## Pseudomonas putida paaI – Hydroxyphenylacetyl-CoA thioesterase

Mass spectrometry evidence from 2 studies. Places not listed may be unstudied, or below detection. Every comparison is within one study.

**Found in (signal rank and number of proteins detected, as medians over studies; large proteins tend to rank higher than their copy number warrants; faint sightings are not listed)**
* cultured cells | #1300 of 2600 (1 study)

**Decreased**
* 30 mM NaF vs no NaF in PP_3125 deletion [Pseudomonas putida KT2440 cells in early exponential growth]: 1.7-fold (n=3)
* 0.5 uM PQQ vs DMSO, start-phase culture [Pseudomonas putida KT2440 cells]: quantified only in DMSO start (n=4)